**LRRFIP1, Uncharacterized protein in Sus scrofa [A0A5G2QW94]**

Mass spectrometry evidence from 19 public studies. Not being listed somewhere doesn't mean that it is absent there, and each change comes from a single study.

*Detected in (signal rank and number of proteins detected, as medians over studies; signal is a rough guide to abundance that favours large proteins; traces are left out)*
• endometrium	rank 280 of 5100 (1 study)
• pancreatic ductal organoids	rank 810 of 8300 (1 study)
• breast	rank 450 of 2200 (1 study)
• IPEC-J2 cells	rank 550 of 2000 (1 study)
• airway leukocytes	rank 640 of 2400 (1 study)
• IPEC-J2 cells (Sus scrofa with Salmonella enterica)	rank 620 of 2100 (1 study)
• lung lower lobe	rank 820 of 3200 (1 study)
• lung	rank 1100 of 4600 (1 study)
• lung upper lobe	rank 930 of 2900 (1 study)
• cecum	rank 1100 of 3500 (1 study)
• anterior pituitary cells	rank 1500 of 6400 (1 study)
• lung	rank 1500 of 4200 (2 studies, 800 to 2200)
• pancreas	rank 1900 of 6500 (2 studies, 1200 to 2600)
• liver	rank 1800 of 5600 (1 study)
• distal colon	rank 1400 of 3200 (1 study)
• peripheral blood mononuclear cells	rank 1400 of 2800 (1 study)
• fermented sausage (Sus scrofa with Lactococcus lactis)	rank 1100 of 1900 (1 study)
• skeletal muscle	rank 1400 of 3000 (1 study)
• ileum	rank 1700 of 3300 (1 study)
• jejunum	rank 2000 of 3500 (1 study)
• stomach pylorus	rank 1900 of 3000 (1 study)
• heart left ventricle	rank 2100 of 3500 (1 study)
• proximal colon	rank 2300 of 3500 (1 study)
• kidney	rank 2300 of 3300 (1 study)
• duodenum	rank 2400 of 3500 (1 study)
• pituitary gland	rank 4000 of 6400 (1 study)

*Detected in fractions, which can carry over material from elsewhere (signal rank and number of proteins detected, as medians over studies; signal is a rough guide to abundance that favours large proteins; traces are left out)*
• breast, decellularized extracellular matrix	rank 51 of 1300 (1 study)